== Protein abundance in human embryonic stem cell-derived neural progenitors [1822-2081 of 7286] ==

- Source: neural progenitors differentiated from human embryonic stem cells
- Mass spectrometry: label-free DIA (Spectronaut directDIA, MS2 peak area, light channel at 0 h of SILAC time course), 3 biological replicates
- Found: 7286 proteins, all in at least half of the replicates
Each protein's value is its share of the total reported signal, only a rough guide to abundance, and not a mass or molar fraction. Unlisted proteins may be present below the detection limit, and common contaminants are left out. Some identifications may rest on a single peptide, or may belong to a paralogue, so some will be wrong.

SIGMAR1 [Q99720]: 88 ppm; EXOSC2 [Q13868]: 88 ppm; GTF3C5 [Q9Y5Q8]: 88 ppm; ERLIN1 [O75477]: 88 ppm; TUBAL3 [A6NHL2]: 87 ppm; TNPO2 [O14787]: 87 ppm; STAU2 [Q9NUL3]: 87 ppm; NDUFV1 [P49821]: 87 ppm; ARL1 [P40616]: 87 ppm; SCO1 [O75880]: 87 ppm; CPSF2 [Q9P2I0]: 87 ppm; BIRC6 [Q9NR09]: 87 ppm; NDUFA6 [P56556]: 87 ppm; PGM3 [O95394]: 87 ppm; HNRNPH2 [P55795]: 87 ppm; STX7 [O15400]: 87 ppm; TWF1 [Q12792]: 87 ppm; ELAVL2 [Q12926]: 87 ppm; PHPT1 [Q9NRX4]: 86 ppm; ARPC5L [Q9BPX5]: 86 ppm; CECR2 [Q9BXF3]: 86 ppm; LIMS1 [P48059]: 86 ppm; ZW10 [O43264]: 86 ppm; RANBP6 [O60518]: 86 ppm; CLIP1 [P30622]: 86 ppm; CYFIP2 [Q96F07]: 86 ppm; NOP16 [Q9Y3C1]: 86 ppm; OXCT1 [P55809]: 86 ppm.
ZNF638 [Q14966]: 86 ppm; POLE3 [Q9NRF9]: 86 ppm; H1-1 [Q02539]: 86 ppm; ARL8B [Q9NVJ2]: 86 ppm; C11orf98 [E9PRG8]: 86 ppm; JUP [P14923]: 86 ppm; CADM1 [Q9BY67]: 86 ppm; FAM50A [Q14320]: 86 ppm; MRPS27 [Q92552]: 86 ppm; BAIAP2 [Q9UQB8]: 86 ppm; TUBG1 [P23258]: 86 ppm; SLC1A5 [Q15758]: 85 ppm; UBLCP1 [Q8WVY7]: 85 ppm; PEX19 [P40855]: 85 ppm; MRFAP1 [Q9Y605]: 85 ppm; OGT [O15294]: 85 ppm; WDR48 [Q8TAF3]: 85 ppm; P3H1 [Q32P28]: 85 ppm; NDUFB3 [O43676]: 85 ppm; ZC3H11A [O75152]: 85 ppm; ARFGAP2 [Q8N6H7]: 85 ppm; RAB8A [P61006]: 85 ppm; MRPS6 [P82932]: 85 ppm; SCFD1 [Q8WVM8]: 85 ppm; POLR2H [P52434]: 85 ppm; CDC27 [P30260]: 85 ppm; RCOR2 [Q8IZ40]: 85 ppm; GFPT2 [O94808]: 85 ppm.
RAB13 [P51153]: 85 ppm; GATD3 [P0DPI2]: 85 ppm; PSMD5 [Q16401]: 85 ppm; RNF40 [O75150]: 85 ppm; GAA [P10253]: 84 ppm; S100A11 [P31949]: 84 ppm; MAP1S [Q66K74]: 84 ppm; FIP1L1 [Q6UN15]: 84 ppm; NNT [Q13423]: 84 ppm; S100A10 [P60903]: 84 ppm; SDAD1 [Q9NVU7]: 84 ppm; NUP85 [Q9BW27]: 84 ppm; MRPL1 [Q9BYD6]: 84 ppm; PRAF2 [O60831]: 84 ppm; ELAC2 [Q9BQ52]: 84 ppm; PTK2 [Q05397]: 84 ppm; DDX27 [Q96GQ7]: 84 ppm; RBM26 [Q5T8P6]: 84 ppm; PPP4R1 [Q8TF05]: 84 ppm; UBR4 [Q5T4S7]: 84 ppm; ANKHD1 [Q8IWZ3]: 83 ppm; CAMSAP1 [Q5T5Y3]: 83 ppm; CHRAC1 [Q9NRG0]: 83 ppm; MCRIP1 [C9JLW8]: 83 ppm; WDR43 [Q15061]: 83 ppm; MYO18A [Q92614]: 83 ppm; THUMPD3 [Q9BV44]: 83 ppm; BDH2 [Q9BUT1]: 83 ppm.
RAB8B [Q92930]: 83 ppm; SPCS1 [Q9Y6A9]: 83 ppm; PPP6R3 [Q5H9R7]: 83 ppm; PPP2R5D [Q14738]: 83 ppm; NSD2 [O96028]: 83 ppm; PUM1 [Q14671]: 83 ppm; UHRF2 [Q96PU4]: 83 ppm; MRPL41 [Q8IXM3]: 83 ppm; RBM15 [Q96T37]: 82 ppm; LUC7L [Q9NQ29]: 82 ppm; HEXB [P07686]: 82 ppm; WLS [Q5T9L3]: 82 ppm; HSBP1 [O75506]: 82 ppm; NDUFA2 [O43678]: 82 ppm; ID1 [P41134]: 82 ppm; THOC2 [Q8NI27]: 82 ppm; NDUFA5 [Q16718]: 82 ppm; NAGK [Q9UJ70]: 82 ppm; POLR1C [O15160]: 82 ppm; GALNT2 [Q10471]: 82 ppm; HGS [O14964]: 82 ppm; TOMM5 [Q8N4H5]: 82 ppm; ZFR [Q96KR1]: 82 ppm; MPDU1 [O75352]: 82 ppm; PUM3 [Q15397]: 82 ppm; SPTLC1 [O15269]: 82 ppm; CUL2 [Q13617]: 82 ppm; TMCO1 [Q9UM00]: 82 ppm.
DHX57 [Q6P158]: 81 ppm; ACSL3 [O95573]: 81 ppm; DIAPH1 [O60610]: 81 ppm; UTP20 [O75691]: 81 ppm; ALDH4A1 [P30038]: 81 ppm; LPP [Q93052]: 81 ppm; UQCRC2 [P22695]: 81 ppm; VPS25 [Q9BRG1]: 81 ppm; PDCD11 [Q14690]: 81 ppm; KIFBP [Q96EK5]: 81 ppm; AMPD2 [Q01433]: 81 ppm; DNAAF5 [Q86Y56]: 81 ppm; P4HA1 [P13674]: 81 ppm; CSTF2T [Q9H0L4]: 81 ppm; EFHD2 [Q96C19]: 81 ppm; GLS [O94925]: 81 ppm; RAB6D [Q53S08]: 81 ppm; AGO1 [Q9UL18]: 80 ppm; SGPL1 [O95470]: 80 ppm; CNOT3 [O75175]: 80 ppm; DARS2 [Q6PI48]: 80 ppm; UBA6 [A0AVT1]: 80 ppm; CFAP20 [Q9Y6A4]: 80 ppm; SLC25A22 [Q9H936]: 80 ppm; BRK1 [Q8WUW1]: 80 ppm; C19orf53 [Q9UNZ5]: 80 ppm; MRPS18A [Q9NVS2]: 80 ppm; MYCBP [Q99417]: 80 ppm.
SNX5 [Q9Y5X3]: 80 ppm; RPL7L1 [Q6DKI1]: 80 ppm; NPLOC4 [Q8TAT6]: 80 ppm; LPCAT1 [Q8NF37]: 80 ppm; PRRC1 [Q96M27]: 80 ppm; UBR7 [Q8N806]: 80 ppm; PLXNB2 [O15031]: 80 ppm; LSM2 [Q9Y333]: 80 ppm; ERGIC1 [Q969X5]: 80 ppm; WDR3 [Q9UNX4]: 80 ppm; POLD2 [P49005]: 80 ppm; IMP4 [Q96G21]: 80 ppm; MTHFD2 [P13995]: 79 ppm; ITSN1 [Q15811]: 79 ppm; PBK [Q96KB5]: 79 ppm; KPNA4 [O00629]: 79 ppm; ZCCHC3 [Q9NUD5]: 79 ppm; GPC6 [Q9Y625]: 79 ppm; PFKP [Q01813]: 79 ppm; TSNAX [Q99598]: 79 ppm; RELN [P78509]: 79 ppm; SELENBP1 [Q13228]: 79 ppm; NOC2L [Q9Y3T9]: 79 ppm; POTEKP [Q9BYX7]: 79 ppm; EPHX1 [P07099]: 79 ppm; IWS1 [Q96ST2]: 79 ppm; PDCD6 [O75340]: 79 ppm; TSR1 [Q2NL82]: 79 ppm.
ROCK2 [O75116]: 79 ppm; NUP58 [Q9BVL2]: 79 ppm; MOV10 [Q9HCE1]: 78 ppm; LETM1 [O95202]: 78 ppm; TSG101 [Q99816]: 78 ppm; NDUFAF4 [Q9P032]: 78 ppm; ADO [Q96SZ5]: 78 ppm; NDUFS8 [O00217]: 78 ppm; SNAP91 [O60641]: 78 ppm; NDUFB4 [O95168]: 78 ppm; PLAA [Q9Y263]: 78 ppm; CSNK1A1 [P48729]: 78 ppm; CCNB1 [P14635]: 78 ppm; PTPN11 [Q06124]: 78 ppm; LGALS1 [P09382]: 78 ppm; ALDH1B1 [P30837]: 78 ppm; UBE2O [Q9C0C9]: 78 ppm; MXRA7 [P84157]: 78 ppm; PUS7 [Q96PZ0]: 77 ppm; ZMIZ1 [Q9ULJ6]: 77 ppm; ECHDC1 [Q9NTX5]: 77 ppm; DNAJC10 [Q8IXB1]: 77 ppm; WDR12 [Q9GZL7]: 77 ppm; TONSL [Q96HA7]: 77 ppm; EBP [Q15125]: 77 ppm; MRE11 [P49959]: 77 ppm; POLR2G [P62487]: 77 ppm; VANGL2 [Q9ULK5]: 77 ppm.
STRN4 [Q9NRL3]: 77 ppm; PPP2R1B [P30154]: 77 ppm; SAP30BP [Q9UHR5]: 77 ppm; ANKFY1 [Q9P2R3]: 77 ppm; PLCG1 [P19174]: 77 ppm; FAF1 [Q9UNN5]: 77 ppm; RDH11 [Q8TC12]: 77 ppm; MRPL43 [Q8N983]: 77 ppm; CHMP2A [O43633]: 77 ppm; GMPPB [Q9Y5P6]: 77 ppm; RPE [Q96AT9]: 77 ppm; ZNF462 [Q96JM2]: 77 ppm; FZD7 [O75084]: 77 ppm; EIF2B5 [Q13144]: 77 ppm; COA3 [Q9Y2R0]: 77 ppm; RAB6A [P20340]: 77 ppm; GYG1 [P46976]: 76 ppm; HOXB9 [P17482]: 76 ppm; MIEN1 [Q9BRT3]: 76 ppm; PDK3 [Q15120]: 76 ppm; FLOT1 [O75955]: 76 ppm; CDK5RAP3 [Q96JB5]: 76 ppm; NDUFS3 [O75489]: 76 ppm; ASCC3 [Q8N3C0]: 76 ppm; UFC1 [Q9Y3C8]: 76 ppm; MAPRE2 [Q15555]: 76 ppm; AMOT [Q4VCS5]: 76 ppm; WNK1 [Q9H4A3]: 76 ppm.
EIF3M [Q7L2H7]: 76 ppm; GTF2F1 [P35269]: 76 ppm; GMPR2 [Q9P2T1]: 76 ppm; NXF1 [Q9UBU9]: 76 ppm; PPP2R5C [Q13362]: 76 ppm; FERMT2 [Q96AC1]: 76 ppm; PRTG [Q2VWP7]: 76 ppm; MMUT [P22033]: 75 ppm; TMED2 [Q15363]: 75 ppm; EXOSC8 [Q96B26]: 75 ppm; PTRH2 [Q9Y3E5]: 75 ppm; IFT27 [Q9BW83]: 75 ppm; AFG3L2 [Q9Y4W6]: 75 ppm; KIF1A [Q12756]: 75 ppm; MRPL50 [Q8N5N7]: 75 ppm; POLR2K [P53803]: 75 ppm; NCBP2 [P52298]: 75 ppm; EDC3 [Q96F86]: 75 ppm; RASSF2 [P50749]: 75 ppm; LAS1L [Q9Y4W2]: 75 ppm; MRPS7 [Q9Y2R9]: 75 ppm; TNPO3 [Q9Y5L0]: 75 ppm; PPP2R3B [Q9Y5P8]: 75 ppm; ILVBL [A1L0T0]: 75 ppm; HM13 [Q8TCT9]: 75 ppm; ZMYM2 [Q9UBW7]: 75 ppm; UTP14A [Q9BVJ6]: 75 ppm; C12orf57 [Q99622]: 75 ppm.
HSPBP1 [Q9NZL4]: 75 ppm; FKBP2 [P26885]: 75 ppm; GIGYF2 [Q6Y7W6]: 75 ppm; UBQLN1 [Q9UMX0]: 74 ppm; PSMB4 [P28070]: 74 ppm; POU3F2 [P20265]: 74 ppm; SAAL1 [Q96ER3]: 74 ppm; CPD [O75976]: 74 ppm.